**ATP synthase mitochondrial F1 complex assembly factor 1 (Atpaf1) in Rattus norvegicus**

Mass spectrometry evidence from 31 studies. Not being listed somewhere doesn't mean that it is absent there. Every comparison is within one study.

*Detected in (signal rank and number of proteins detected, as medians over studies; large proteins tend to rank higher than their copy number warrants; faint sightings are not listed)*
- medial amygdala: #920 of 4500 (1 study)
- atrial cardiomyocytes: #1600 of 4400 (1 study)
- spinal cord: #2000 of 6700 (2 studies, 1000 to 3000)
- right ventricle: #2100 of 5300 (1 study)
- kidney tubules: #2300 of 5900 (1 study)
- left ventricle: #2300 of 5400 (1 study)
- heart left ventricle: #1900 of 3400 (3 studies, 1300 to 2100)
- cardiomyocytes: #2300 of 4700 (2 studies, 1900 to 2700)
- heart: #2300 of 4500 (6 studies, 1200 to 2600)
- R28 cells: #2300 of 4200 (1 study)
- cerebral cortex: #2200 of 3900 (1 study)
- frontal cortex: #2900 of 5800 (2 studies, 2400 to 3300)
- medial prefrontal cortex: #2600 of 4500 (1 study)
- right atrium: #3000 of 5700 (1 study)
- left atrium: #3000 of 5600 (1 study)
- bone marrow mesenchymal stromal cells: #3400 of 7300 (1 study)
- kidney: #3500 of 7600 (2 studies, 3300 to 3700)
- hippocampus: #3600 of 8000 (3 studies, 3400 to 3700)
- primitive heart tube: #3900 of 7100 (1 study)
- glomerulus: #4000 of 6200 (1 study)
- NR8383 cells: #4000 of 6000 (1 study)
- INS-1E cells: #6400 of 10000 (1 study)

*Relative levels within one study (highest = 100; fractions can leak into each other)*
- right ventricle 100, left ventricle 75, right atrium 44, left atrium 42

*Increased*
- membrane-enriched fraction of rat L6 myoblast cell line differentiated into myotubes | 7-day myotubes vs undifferentiated myoblasts | 1.5× (n=3)

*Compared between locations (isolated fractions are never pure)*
- Rattus norvegicus | tubules vs glomeruli, after ex vivo perifusion | 4.5× higher (n=3)
- heart tissue of rats | left atrium vs left ventricle | 1.8× lower (n=3)
- heart tissue of rats | right atrium vs right ventricle | 2.2× lower (n=3)